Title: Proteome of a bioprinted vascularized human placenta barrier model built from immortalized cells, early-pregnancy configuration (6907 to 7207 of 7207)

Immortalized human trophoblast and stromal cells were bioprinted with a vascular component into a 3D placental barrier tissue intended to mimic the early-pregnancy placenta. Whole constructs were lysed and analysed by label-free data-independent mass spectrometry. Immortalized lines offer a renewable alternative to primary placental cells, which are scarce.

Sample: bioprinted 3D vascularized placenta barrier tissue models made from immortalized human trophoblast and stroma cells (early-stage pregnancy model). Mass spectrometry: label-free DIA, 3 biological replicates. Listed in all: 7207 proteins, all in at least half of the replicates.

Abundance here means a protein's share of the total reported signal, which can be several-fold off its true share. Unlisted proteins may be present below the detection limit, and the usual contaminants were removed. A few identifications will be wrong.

• MRTFA, Myocardin-related transcription factor A [Q969V6] — 0.61 ppm
• ABCC10, ATP-binding cassette sub-family C member 10 [Q5T3U5] — 0.61 ppm
• FAM177A1, Protein FAM177A1 [Q8N128] — 0.61 ppm
• CCNL2, Cyclin-L2 [Q96S94] — 0.61 ppm
• BACH1, Transcription regulator protein BACH1 [O14867] — 0.61 ppm
• SH3PXD2A, SH3 and PX domain-containing protein 2A [Q5TCZ1] — 0.61 ppm, detected in 2 of 3
• TMEM9, Proton-transporting V-type ATPase complex assembly regulator TMEM9 [Q9P0T7] — 0.61 ppm, detected in 2 of 3
• TMEM175, Endosomal/lysosomal proton channel TMEM175 [Q9BSA9] — 0.6 ppm
• USP1, Ubiquitin carboxyl-terminal hydrolase 1 [O94782] — 0.6 ppm
• HDAC3, Histone deacetylase 3 [O15379] — 0.6 ppm
• RGS22, Regulator of G-protein signaling 22 [Q8NE09] — 0.6 ppm
• SDC2, Syndecan-2 [P34741] — 0.6 ppm
• PYROXD2, Pyridine nucleotide-disulfide oxidoreductase domain-containing protein 2 [Q8N2H3] — 0.6 ppm, detected in 2 of 3
• RPS6KA5, Ribosomal protein S6 kinase alpha-5 [O75582] — 0.59 ppm
• PHF2, Lysine-specific demethylase PHF2 [O75151] — 0.59 ppm
• P0DOX2, Immunoglobulin alpha-2 heavy chain — 0.59 ppm
• TDRP, Testis development-related protein [Q86YL5] — 0.59 ppm
• SYNE3, Nesprin-3 [Q6ZMZ3] — 0.59 ppm
• ANO8, Anoctamin-8 [Q9HCE9] — 0.59 ppm
• SERGEF, Secretion-regulating guanine nucleotide exchange factor [Q9UGK8] — 0.59 ppm
• FAM83F, Protein FAM83F [Q8NEG4] — 0.59 ppm
• ERRFI1, ERBB receptor feedback inhibitor 1 [Q9UJM3] — 0.59 ppm, detected in 2 of 3
• USP9Y, Ubiquitin carboxyl-terminal hydrolase 9Y [O00507] — 0.58 ppm
• DAPP1, Dual adapter for phosphotyrosine and 3-phosphotyrosine and 3-phosphoinositide [Q9UN19] — 0.58 ppm
• DOHH, Deoxyhypusine hydroxylase [Q9BU89] — 0.58 ppm, detected in 2 of 3
• LHFPL2, LHFPL tetraspan subfamily member 2 protein [Q6ZUX7] — 0.58 ppm, detected in 2 of 3
• PCDH18, Protocadherin-18 [Q9HCL0] — 0.58 ppm, detected in 2 of 3
• CCP110, Centriolar coiled-coil protein of 110 kDa [O43303] — 0.58 ppm
• SLC5A3, Sodium/myo-inositol cotransporter [P53794] — 0.57 ppm
• PITPNM2, Membrane-associated phosphatidylinositol transfer protein 2 [Q9BZ72] — 0.57 ppm
• PPIP5K1, Inositol hexakisphosphate and diphosphoinositol-pentakisphosphate kinase 1 [Q6PFW1] — 0.57 ppm, detected in 2 of 3
• ZNRD2, Protein ZNRD2 [O60232] — 0.57 ppm
• GID4, Glucose-induced degradation protein 4 homolog [Q8IVV7] — 0.57 ppm, detected in 2 of 3
• DNAH17, Dynein axonemal heavy chain 17 [Q9UFH2] — 0.57 ppm, detected in 2 of 3
• NCOR1, Nuclear receptor corepressor 1 [O75376] — 0.57 ppm
• FTH1, Ferritin heavy chain [P02794] — 0.56 ppm, detected in 2 of 3
• ZNF512, Zinc finger protein 512 [Q96ME7] — 0.56 ppm
• MSRA, Mitochondrial peptide methionine sulfoxide reductase [Q9UJ68] — 0.56 ppm
• NFX1, Transcriptional repressor NF-X1 [Q12986] — 0.56 ppm
• PON3, Serum paraoxonase/lactonase 3 [Q15166] — 0.56 ppm
• ABRAXAS1, BRCA1-A complex subunit Abraxas 1 [Q6UWZ7] — 0.56 ppm, detected in 2 of 3
• GID8, Glucose-induced degradation protein 8 homolog [Q9NWU2] — 0.56 ppm
• RBL2, Retinoblastoma-like protein 2 [Q08999] — 0.56 ppm
• SGSH, N-sulphoglucosamine sulphohydrolase [P51688] — 0.56 ppm, detected in 2 of 3
• MAGED1, Melanoma-associated antigen D1 [Q9Y5V3] — 0.56 ppm
• SLC25A28, Mitoferrin-2 [Q96A46] — 0.55 ppm, detected in 2 of 3
• NSMCE3, Non-structural maintenance of chromosomes element 3 homolog [Q96MG7] — 0.55 ppm
• CMTR2, Cap-specific mRNA (nucleoside-2'-O-)-methyltransferase 2 [Q8IYT2] — 0.55 ppm
• PRPF18, Pre-mRNA-splicing factor 18 [Q99633] — 0.55 ppm, detected in 2 of 3
• AHDC1, Transcription factor Gibbin [Q5TGY3] — 0.55 ppm
• TCEAL3, Transcription elongation factor A protein-like 3 [Q969E4] — 0.55 ppm
• TAF2, Transcription initiation factor TFIID subunit 2 [Q6P1X5] — 0.55 ppm, detected in 2 of 3
• RPL3L, Ribosomal protein uL3-like [Q92901] — 0.55 ppm, detected in 2 of 3
• EEIG1, Early estrogen-induced gene 1 protein [Q5T9C2] — 0.54 ppm
• FHL3, Four and a half LIM domains protein 3 [Q13643] — 0.54 ppm, detected in 2 of 3
• TRPA1, Transient receptor potential cation channel subfamily A member 1 [O75762] — 0.54 ppm, detected in 2 of 3
• TMEM237, Transmembrane protein 237 [Q96Q45] — 0.54 ppm
• TLE4, Transducin-like enhancer protein 4 [Q04727] — 0.54 ppm, detected in 2 of 3
• DCUN1D4, DCN1-like protein 4 [Q92564] — 0.54 ppm, detected in 2 of 3
• WASF1, Actin-binding protein WASF1 [Q92558] — 0.53 ppm, detected in 2 of 3
• BOK, Bcl-2-related ovarian killer protein [Q9UMX3] — 0.53 ppm
• GBP4, Guanylate-binding protein 4 [Q96PP9] — 0.53 ppm
• COL15A1, Collagen alpha-1(XV) chain [P39059] — 0.52 ppm, detected in 2 of 3
• FLVCR1, Choline/ethanolamine transporter FLVCR1 [Q9Y5Y0] — 0.52 ppm
• STK17A, Serine/threonine-protein kinase 17A [Q9UEE5] — 0.52 ppm, detected in 2 of 3
• GON7, EKC/KEOPS complex subunit GON7 [Q9BXV9] — 0.52 ppm
• GGT7, Glutathione hydrolase 7 [Q9UJ14] — 0.51 ppm
• TAF1, Transcription initiation factor TFIID subunit 1 [P21675] — 0.51 ppm
• HAUS7, HAUS augmin-like complex subunit 7 [Q99871] — 0.51 ppm
• FAM98C, Protein FAM98C [Q17RN3] — 0.5 ppm, detected in 2 of 3
• CARD6, Caspase recruitment domain-containing protein 6 [Q9BX69] — 0.5 ppm, detected in 2 of 3
• MTFMT, Methionyl-tRNA formyltransferase, mitochondrial [Q96DP5] — 0.5 ppm, detected in 2 of 3
• GRAMD1C, Protein Aster-C [Q8IYS0] — 0.5 ppm, detected in 2 of 3
• PPP1R11, E3 ubiquitin-protein ligase PPP1R11 [O60927] — 0.5 ppm, detected in 2 of 3
• TNFRSF10D, Tumor necrosis factor receptor superfamily member 10D [Q9UBN6] — 0.5 ppm
• CNNM2, Metal transporter CNNM2 [Q9H8M5] — 0.5 ppm
• UNC93B1, Protein unc-93 homolog B1 [Q9H1C4] — 0.5 ppm
• TNFRSF14, Tumor necrosis factor receptor superfamily member 14 [Q92956] — 0.49 ppm
• MAPK4, Mitogen-activated protein kinase 4 [P31152] — 0.49 ppm
• ZFP36L1, mRNA decay activator protein ZFP36L1 [Q07352] — 0.49 ppm, detected in 2 of 3
• CCNT1, Cyclin-T1 [O60563] — 0.49 ppm
• H1-6, Histone H1t [P22492] — 0.49 ppm
• PHF8, Histone lysine demethylase PHF8 [Q9UPP1] — 0.49 ppm
• ALDH1L1, Cytosolic 10-formyltetrahydrofolate dehydrogenase [O75891] — 0.49 ppm, detected in 2 of 3
• LGR4, Leucine-rich repeat-containing G-protein coupled receptor 4 [Q9BXB1] — 0.49 ppm, detected in 2 of 3
• WDR24, GATOR2 complex protein WDR24 [Q96S15] — 0.48 ppm
• SLC6A15, Sodium-dependent neutral amino acid transporter B(0)AT2 [Q9H2J7] — 0.48 ppm, detected in 2 of 3
• PAAT, ATPase PAAT [Q9H8K7] — 0.48 ppm
• TCEAL4, Transcription elongation factor A protein-like 4 [Q96EI5] — 0.48 ppm
• TSPYL1, Testis-specific Y-encoded-like protein 1 [Q9H0U9] — 0.48 ppm
• CHCHD4, Mitochondrial intermembrane space import and assembly protein 40 [Q8N4Q1] — 0.48 ppm, detected in 2 of 3
• WWP2, NEDD4-like E3 ubiquitin-protein ligase WWP2 [O00308] — 0.47 ppm
• ATP6V0A4, V-type proton ATPase 116 kDa subunit a 4 [Q9HBG4] — 0.47 ppm
• RCHY1, RING finger and CHY zinc finger domain-containing protein 1 [Q96PM5] — 0.47 ppm
• PPP1R13B, Apoptosis-stimulating of p53 protein 1 [Q96KQ4] — 0.47 ppm
• CHD3, Chromodomain-helicase-DNA-binding protein 3 [Q12873] — 0.47 ppm, detected in 2 of 3
• DENND3, DENN domain-containing protein 3 [A2RUS2] — 0.47 ppm, detected in 2 of 3
• SECISBP2, Selenocysteine insertion sequence-binding protein 2 [Q96T21] — 0.47 ppm
• TMEM135, Transmembrane protein 135 [Q86UB9] — 0.46 ppm, detected in 2 of 3
• IDS, Iduronate 2-sulfatase [P22304] — 0.46 ppm, detected in 2 of 3
• ABT1, Activator of basal transcription 1 [Q9ULW3] — 0.46 ppm, detected in 2 of 3
• RFX5, DNA-binding protein RFX5 [P48382] — 0.46 ppm, detected in 2 of 3
• ATG14, Beclin 1-associated autophagy-related key regulator [Q6ZNE5] — 0.46 ppm
• RHOBTB3, Rho-related BTB domain-containing protein 3 [O94955] — 0.46 ppm, detected in 2 of 3
• REEP1, Receptor expression-enhancing protein 1 [Q9H902] — 0.46 ppm
• MELK, Maternal embryonic leucine zipper kinase [Q14680] — 0.45 ppm
• KIF4B, Chromosome-associated kinesin KIF4B [Q2VIQ3] — 0.45 ppm, detected in 2 of 3
• FOSL2, Fos-related antigen 2 [P15408] — 0.45 ppm, detected in 2 of 3
• NPAT, Protein NPAT [Q14207] — 0.45 ppm
• SH3YL1, SH3 domain-containing YSC84-like protein 1 [Q96HL8] — 0.45 ppm
• CCDC80, Coiled-coil domain-containing protein 80 [Q76M96] — 0.45 ppm
• BANP, Protein BANP [Q8N9N5] — 0.45 ppm
• MBTPS1, Membrane-bound transcription factor site-1 protease [Q14703] — 0.44 ppm, detected in 2 of 3
• CHFR, E3 ubiquitin-protein ligase CHFR [Q96EP1] — 0.44 ppm
• LIX1L, LIX1-like protein [Q8IVB5] — 0.44 ppm
• INPP4B, Inositol polyphosphate 4-phosphatase type II [O15327] — 0.44 ppm, detected in 2 of 3
• CYTH1, Cytohesin-1 [Q15438] — 0.43 ppm, detected in 2 of 3
• COL16A1, Collagen alpha-1(XVI) chain [Q07092] — 0.43 ppm
• CXCR4, C-X-C chemokine receptor type 4 [P61073] — 0.43 ppm, detected in 2 of 3
• ZDHHC18, Palmitoyltransferase ZDHHC18 [Q9NUE0] — 0.43 ppm, detected in 2 of 3
• CEP41, Centrosomal protein of 41 kDa [Q9BYV8] — 0.43 ppm
• CGRRF1, Cell growth regulator with RING finger domain protein 1 [Q99675] — 0.43 ppm
• FGFR1, Fibroblast growth factor receptor 1 [P11362] — 0.43 ppm, detected in 2 of 3
• RPL26L1, Ribosomal protein uL24-like [Q9UNX3] — 0.42 ppm, detected in 2 of 3
• NOP10, H/ACA ribonucleoprotein complex subunit 3 [Q9NPE3] — 0.42 ppm, detected in 2 of 3
• SEMA3C, Semaphorin-3C [Q99985] — 0.42 ppm, detected in 2 of 3
• POM121, Nuclear envelope pore membrane protein POM 121 [Q96HA1] — 0.42 ppm
• SH3RF1, E3 ubiquitin-protein ligase SH3RF1 [Q7Z6J0] — 0.42 ppm
• FPGS, Folylpolyglutamate synthase, mitochondrial [Q05932] — 0.42 ppm
• PIK3AP1, Phosphoinositide 3-kinase adapter protein 1 [Q6ZUJ8] — 0.42 ppm
• IRF2BPL, Probable E3 ubiquitin-protein ligase IRF2BPL [Q9H1B7] — 0.41 ppm
• FIG4, Polyphosphoinositide phosphatase [Q92562] — 0.41 ppm
• MAGEE2, Melanoma-associated antigen E2 [Q8TD90] — 0.41 ppm, detected in 2 of 3
• SLC12A6, Solute carrier family 12 member 6 [Q9UHW9] — 0.4 ppm
• GDPD5, Glycerophosphodiester phosphodiesterase domain-containing protein 5 [Q8WTR4] — 0.4 ppm
• SCML2, Sex comb on midleg-like protein 2 [Q9UQR0] — 0.4 ppm, detected in 2 of 3
• IGFBP4, Insulin-like growth factor-binding protein 4 [P22692] — 0.4 ppm, detected in 2 of 3
• ZNF346, Zinc finger protein 346 [Q9UL40] — 0.39 ppm
• PDGFC, Platelet-derived growth factor C [Q9NRA1] — 0.39 ppm
• MTF2, Metal-response element-binding transcription factor 2 [Q9Y483] — 0.39 ppm
• PTPRS, Receptor-type tyrosine-protein phosphatase S [Q13332] — 0.39 ppm
• LRRC8B, Volume-regulated anion channel subunit LRRC8B [Q6P9F7] — 0.39 ppm, detected in 2 of 3
• ZNF428, Zinc finger protein 428 [Q96B54] — 0.39 ppm
• SLC16A7, Monocarboxylate transporter 2 [O60669] — 0.39 ppm
• MPP2, MAGUK p55 subfamily member 2 [Q14168] — 0.39 ppm
• TXNL4A, Thioredoxin-like protein 4A [P83876] — 0.38 ppm, detected in 2 of 3
• TRAPPC14, Trafficking protein particle complex subunit 14 [Q8WVR3] — 0.38 ppm, detected in 2 of 3
• GPR32, Probable G-protein coupled receptor 32 [O75388] — 0.38 ppm, detected in 2 of 3
• ABITRAM, Protein Abitram [Q9NX38] — 0.38 ppm
• SARAF, Store-operated calcium entry-associated regulatory factor [Q96BY9] — 0.38 ppm
• FBXO6, F-box only protein 6 [Q9NRD1] — 0.38 ppm, detected in 2 of 3
• MTG2, Mitochondrial ribosome-associated GTPase 2 [Q9H4K7] — 0.38 ppm, detected in 2 of 3
• HDGFL3, Hepatoma-derived growth factor-related protein 3 [Q9Y3E1] — 0.38 ppm, detected in 2 of 3
• REN, Renin [P00797] — 0.37 ppm
• PHF21A, PHD finger protein 21A [Q96BD5] — 0.37 ppm, detected in 2 of 3
• SYTL1, Synaptotagmin-like protein 1 [Q8IYJ3] — 0.37 ppm, detected in 2 of 3
• BTN3A2, Butyrophilin subfamily 3 member A2 [P78410] — 0.37 ppm
• DMWD, Dystrophia myotonica WD repeat-containing protein [Q09019] — 0.37 ppm
• PSEN2, Presenilin-2 [P49810] — 0.36 ppm
• TMEM104, Transmembrane protein 104 [Q8NE00] — 0.36 ppm
• TBX3, T-box transcription factor TBX3 [O15119] — 0.36 ppm
• STX10, Syntaxin-10 [O60499] — 0.36 ppm, detected in 2 of 3
• AMBRA1, Activating molecule in BECN1-regulated autophagy protein 1 [Q9C0C7] — 0.36 ppm
• BTBD9, BTB/POZ domain-containing protein 9 [Q96Q07] — 0.35 ppm, detected in 2 of 3
• RLIM, E3 ubiquitin-protein ligase RLIM [Q9NVW2] — 0.35 ppm
• BAG1, BAG family molecular chaperone regulator 1 [Q99933] — 0.35 ppm, detected in 2 of 3
• USP46, Ubiquitin carboxyl-terminal hydrolase 46 [P62068] — 0.34 ppm
• ZEB1, Zinc finger E-box-binding homeobox 1 [P37275] — 0.34 ppm
• HVCN1, Voltage-gated hydrogen channel 1 [Q96D96] — 0.34 ppm
• PGGHG, Protein-glucosylgalactosylhydroxylysine glucosidase [Q32M88] — 0.34 ppm, detected in 2 of 3
• NCAM2, Neural cell adhesion molecule 2 [O15394] — 0.34 ppm, detected in 2 of 3
• RIN3, Ras and Rab interactor 3 [Q8TB24] — 0.34 ppm
• ABCA12, Glucosylceramide transporter ABCA12 [Q86UK0] — 0.34 ppm, detected in 2 of 3
• ADCY6, Adenylate cyclase type 6 [O43306] — 0.34 ppm
• TAB2, TGF-beta-activated kinase 1 and MAP3K7-binding protein 2 [Q9NYJ8] — 0.33 ppm, detected in 2 of 3
• DKK1, Dickkopf-related protein 1 [O94907] — 0.33 ppm
• INTS14, Integrator complex subunit 14 [Q96SY0] — 0.33 ppm, detected in 2 of 3
• ZNF654, Zinc finger protein 654 [Q8IZM8] — 0.33 ppm, detected in 2 of 3
• COL7A1, Collagen alpha-1(VII) chain [Q02388] — 0.33 ppm
• COMTD1, Catechol O-methyltransferase domain-containing protein 1 [Q86VU5] — 0.33 ppm, detected in 2 of 3
• KLC3, Kinesin light chain 3 [Q6P597] — 0.33 ppm, detected in 2 of 3
• ERF, ETS domain-containing transcription factor ERF [P50548] — 0.32 ppm
• NLRP10, NACHT, LRR and PYD domains-containing protein 10 [Q86W26] — 0.32 ppm
• JCAD, Junctional cadherin 5-associated protein [Q9P266] — 0.32 ppm
• RAB15, Ras-related protein Rab-15 [P59190] — 0.32 ppm, detected in 2 of 3
• PHYHD1, Phytanoyl-CoA dioxygenase domain-containing protein 1 [Q5SRE7] — 0.32 ppm
• PCDHGA11, Protocadherin gamma-A11 [Q9Y5H2] — 0.32 ppm, detected in 2 of 3
• ZNF281, Zinc finger protein 281 [Q9Y2X9] — 0.31 ppm, detected in 2 of 3
• RRAD, GTP-binding protein RAD [P55042] — 0.31 ppm, detected in 2 of 3
• CEP43, Centrosomal protein 43 [O95684] — 0.31 ppm, detected in 2 of 3
• ZBTB43, Zinc finger and BTB domain-containing protein 43 [O43298] — 0.31 ppm, detected in 2 of 3
• B3GALT6, Beta-1,3-galactosyltransferase 6 [Q96L58] — 0.3 ppm, detected in 2 of 3
• GREM1, Gremlin-1 [O60565] — 0.3 ppm, detected in 2 of 3
• POU2F1, POU domain, class 2, transcription factor 1 [P14859] — 0.3 ppm
• SENP1, Sentrin-specific protease 1 [Q9P0U3] — 0.3 ppm, detected in 2 of 3
• FBXO17, F-box only protein 17 [Q96EF6] — 0.29 ppm, detected in 2 of 3
• DOK1, Docking protein 1 [Q99704] — 0.29 ppm, detected in 2 of 3
• CEP78, Centrosomal protein of 78 kDa [Q5JTW2] — 0.29 ppm, detected in 2 of 3
• CUEDC2, CUE domain-containing protein 2 [Q9H467] — 0.28 ppm, detected in 2 of 3
• ARHGAP32, Rho GTPase-activating protein 32 [A7KAX9] — 0.28 ppm, detected in 2 of 3
• MTSS1, Protein MTSS 1 [O43312] — 0.28 ppm
• PIK3R2, Phosphatidylinositol 3-kinase regulatory subunit beta [O00459] — 0.28 ppm, detected in 2 of 3
• AS3MT, Arsenite methyltransferase [Q9HBK9] — 0.28 ppm
• CFAP36, Cilia- and flagella-associated protein 36 [Q96G28] — 0.28 ppm, detected in 2 of 3
• FGGY, FGGY carbohydrate kinase domain-containing protein [Q96C11] — 0.27 ppm, detected in 2 of 3
• DEDD, Death effector domain-containing protein [O75618] — 0.27 ppm, detected in 2 of 3
• ZNF579, Zinc finger protein 579 [Q8NAF0] — 0.27 ppm
• CHSY3, Chondroitin sulfate synthase 3 [Q70JA7] — 0.27 ppm, detected in 2 of 3
• AGGF1, Angiogenic factor with G patch and FHA domains 1 [Q8N302] — 0.27 ppm, detected in 2 of 3
• HECW2, E3 ubiquitin-protein ligase HECW2 [Q9P2P5] — 0.27 ppm
• TNFAIP8L1, Tumor necrosis factor alpha-induced protein 8-like protein 1 [Q8WVP5] — 0.27 ppm, detected in 2 of 3
• PAPPA2, Pappalysin-2 [Q9BXP8] — 0.27 ppm, detected in 2 of 3
• IFRD1, Interferon-related developmental regulator 1 [O00458] — 0.26 ppm, detected in 2 of 3
• TRPT1, tRNA 2'-phosphotransferase 1 [Q86TN4] — 0.26 ppm, detected in 2 of 3
• GEM, GTP-binding protein GEM [P55040] — 0.26 ppm, detected in 2 of 3
• ERBB3, Receptor tyrosine-protein kinase erbB-3 [P21860] — 0.26 ppm
• EDNRB, Endothelin receptor type B [P24530] — 0.26 ppm, detected in 2 of 3
• HIRIP3, HIRA-interacting protein 3 [Q9BW71] — 0.26 ppm, detected in 2 of 3
• NCS1, Neuronal calcium sensor 1 [P62166] — 0.25 ppm, detected in 2 of 3
• RC3H2, Roquin-2 [Q9HBD1] — 0.25 ppm, detected in 2 of 3
• AMOTL1, Angiomotin-like protein 1 [Q8IY63] — 0.25 ppm, detected in 2 of 3
• PDLIM3, PDZ and LIM domain protein 3 [Q53GG5] — 0.25 ppm, detected in 2 of 3
• EVI2B, Protein EVI2B [P34910] — 0.25 ppm
• LYST, Lysosomal-trafficking regulator [Q99698] — 0.25 ppm
• POP4, Ribonuclease P protein subunit p29 [O95707] — 0.24 ppm, detected in 2 of 3
• YBX2, Y-box-binding protein 2 [Q9Y2T7] — 0.24 ppm, detected in 2 of 3
• ANKRD13D, Ankyrin repeat domain-containing protein 13D [Q6ZTN6] — 0.24 ppm, detected in 2 of 3
• CIBAR1, CBY1-interacting BAR domain-containing protein 1 [A1XBS5] — 0.24 ppm
• RAB3A, Ras-related protein Rab-3A [P20336] — 0.24 ppm, detected in 2 of 3
• TRAF3, TNF receptor-associated factor 3 [Q13114] — 0.24 ppm, detected in 2 of 3
• ACP3, Prostatic acid phosphatase [P15309] — 0.24 ppm, detected in 2 of 3
• SRSF8, Serine/arginine-rich splicing factor 8 [Q9BRL6] — 0.24 ppm, detected in 2 of 3
• BTN3A3, Butyrophilin subfamily 3 member A3 [O00478] — 0.23 ppm
• PRRC2B, Protein PRRC2B [Q5JSZ5] — 0.23 ppm, detected in 2 of 3
• ATG2A, Autophagy-related protein 2 homolog A [Q2TAZ0] — 0.23 ppm, detected in 2 of 3
• ALDH1A2, Retinal dehydrogenase 2 [O94788] — 0.23 ppm, detected in 2 of 3
• ACVR1, Activin receptor type-1 [Q04771] — 0.23 ppm, detected in 2 of 3
• UBE2E2, Ubiquitin-conjugating enzyme E2 E2 [Q96LR5] — 0.22 ppm, detected in 2 of 3
• JAK2, Tyrosine-protein kinase JAK2 [O60674] — 0.22 ppm, detected in 2 of 3
• SREBF2, Sterol regulatory element-binding protein 2 [Q12772] — 0.22 ppm, detected in 2 of 3
• TLR3, Toll-like receptor 3 [O15455] — 0.21 ppm, detected in 2 of 3
• CDC42EP1, Cdc42 effector protein 1 [Q00587] — 0.21 ppm, detected in 2 of 3
• PLIN4, Perilipin-4 [Q96Q06] — 0.21 ppm, detected in 2 of 3
• MIB1, E3 ubiquitin-protein ligase MIB1 [Q86YT6] — 0.21 ppm
• DNAJC17, DnaJ homolog subfamily C member 17 [Q9NVM6] — 0.2 ppm, detected in 2 of 3
• CHST7, Carbohydrate sulfotransferase 7 [Q9NS84] — 0.2 ppm, detected in 2 of 3
• IRAK2, Interleukin-1 receptor-associated kinase-like 2 [O43187] — 0.2 ppm
• SLC16A6, Monocarboxylate transporter 7 [O15403] — 0.2 ppm, detected in 2 of 3
• NDFIP2, NEDD4 family-interacting protein 2 [Q9NV92] — 0.2 ppm, detected in 2 of 3
• ARHGAP25, Rho GTPase-activating protein 25 [P42331] — 0.2 ppm, detected in 2 of 3
• ATP10D, Phospholipid-transporting ATPase VD [Q9P241] — 0.2 ppm
• TNRC6B, Trinucleotide repeat-containing gene 6B protein [Q9UPQ9] — 0.2 ppm, detected in 2 of 3
• MX2, Interferon-induced GTP-binding protein Mx2 [P20592] — 0.19 ppm, detected in 2 of 3
• LARP6, La-related protein 6 [Q9BRS8] — 0.19 ppm, detected in 2 of 3
• SPEN, Msx2-interacting protein [Q96T58] — 0.19 ppm, detected in 2 of 3
• ST3GAL2, CMP-N-acetylneuraminate-beta-galactosamide-alpha-2,3-sialyltransferase 2 [Q16842] — 0.19 ppm, detected in 2 of 3
• PSD3, PH and SEC7 domain-containing protein 3 [Q9NYI0] — 0.19 ppm, detected in 2 of 3
• PTBP2, Polypyrimidine tract-binding protein 2 [Q9UKA9] — 0.18 ppm, detected in 2 of 3
• WASH6P, WAS protein family homolog 6 [Q9NQA3] — 0.18 ppm, detected in 2 of 3
• SLC6A4, Sodium-dependent serotonin transporter [P31645] — 0.18 ppm, detected in 2 of 3
• BMPR2, Bone morphogenetic protein receptor type-2 [Q13873] — 0.18 ppm, detected in 2 of 3
• FAH, Fumarylacetoacetase [P16930] — 0.18 ppm, detected in 2 of 3
• INHBB, Inhibin beta B chain [P09529] — 0.17 ppm, detected in 2 of 3
• GNPTAB, N-acetylglucosamine-1-phosphotransferase subunits alpha/beta [Q3T906] — 0.17 ppm, detected in 2 of 3
• ATP9B, Probable phospholipid-transporting ATPase IIB [O43861] — 0.17 ppm, detected in 2 of 3
• TNS2, Tensin-2 [Q63HR2] — 0.17 ppm
• OGFRL1, Opioid growth factor receptor-like protein 1 [Q5TC84] — 0.17 ppm, detected in 2 of 3
• ZNF316, Zinc finger protein 316 [A6NFI3] — 0.17 ppm
• ARHGAP4, Rho GTPase-activating protein 4 [P98171] — 0.17 ppm, detected in 2 of 3
• TENT4B, Terminal nucleotidyltransferase 4B [Q8NDF8] — 0.17 ppm
• NPHP3, Nephrocystin-3 [Q7Z494] — 0.17 ppm, detected in 2 of 3
• MPV17, Mitochondrial inner membrane protein Mpv17 [P39210] — 0.16 ppm, detected in 2 of 3
• PLA2R1, Secretory phospholipase A2 receptor [Q13018] — 0.16 ppm, detected in 2 of 3
• ARRDC3, Arrestin domain-containing protein 3 [Q96B67] — 0.15 ppm
• NAPB, Beta-soluble NSF attachment protein [Q9H115] — 0.15 ppm, detected in 2 of 3
• ISM2, Isthmin-2 [Q6H9L7] — 0.15 ppm
• PKN3, Serine/threonine-protein kinase N3 [Q6P5Z2] — 0.15 ppm, detected in 2 of 3
• AOC1, Diamine oxidase [copper-containing] [P19801] — 0.14 ppm
• FAAP100, Fanconi anemia core complex-associated protein 100 [Q0VG06] — 0.14 ppm, detected in 2 of 3
• APBB1IP, Amyloid beta A4 precursor protein-binding family B member 1-interacting protein [Q7Z5R6] — 0.13 ppm, detected in 2 of 3
• TADA1, Transcriptional adapter 1 [Q96BN2] — 0.13 ppm, detected in 2 of 3
• ROR2, Tyrosine-protein kinase transmembrane receptor ROR2 [Q01974] — 0.13 ppm, detected in 2 of 3
• LZTR1, Leucine-zipper-like transcriptional regulator 1 [Q8N653] — 0.12 ppm, detected in 2 of 3
• SIX5, Homeobox protein SIX5 [Q8N196] — 0.12 ppm, detected in 2 of 3
• WNT2, Protein Wnt-2 [P09544] — 0.12 ppm, detected in 2 of 3
• TMEM88, Transmembrane protein 88 [Q6PEY1] — 0.12 ppm
• UBXN8, UBX domain-containing protein 8 [O00124] — 0.12 ppm, detected in 2 of 3
• CLEC2B, C-type lectin domain family 2 member B [Q92478] — 0.11 ppm
• WWP1, NEDD4-like E3 ubiquitin-protein ligase WWP1 [Q9H0M0] — 0.11 ppm
• TMCO4, Transmembrane and coiled-coil domain-containing protein 4 [Q5TGY1] — 0.11 ppm, detected in 2 of 3
• LIAS, Lipoyl synthase, mitochondrial [O43766] — 0.1 ppm, detected in 2 of 3
• VPS54, Vacuolar protein sorting-associated protein 54 [Q9P1Q0] — 0.1 ppm, detected in 2 of 3
• ARHGEF40, Rho guanine nucleotide exchange factor 40 [Q8TER5] — 0.096 ppm, detected in 2 of 3
• AMD1, S-adenosylmethionine decarboxylase proenzyme [P17707] — 0.094 ppm, detected in 2 of 3
• COBL, Protein cordon-bleu [O75128] — 0.087 ppm, detected in 2 of 3
• MID2, Probable E3 ubiquitin-protein ligase MID2 [Q9UJV3] — 0.081 ppm, detected in 2 of 3
• GIPC3, PDZ domain-containing protein GIPC3 [Q8TF64] — 0.077 ppm
• PLEKHB2, Pleckstrin homology domain-containing family B member 2 [Q96CS7] — 0.076 ppm, detected in 2 of 3
• IER5, Immediate early response gene 5 protein [Q5VY09] — 0.071 ppm, detected in 2 of 3
• GPATCH11, G patch domain-containing protein 11 [Q8N954] — 0.054 ppm
• ENDOU, Uridylate-specific endoribonuclease [P21128] — 0.022 ppm, detected in 2 of 3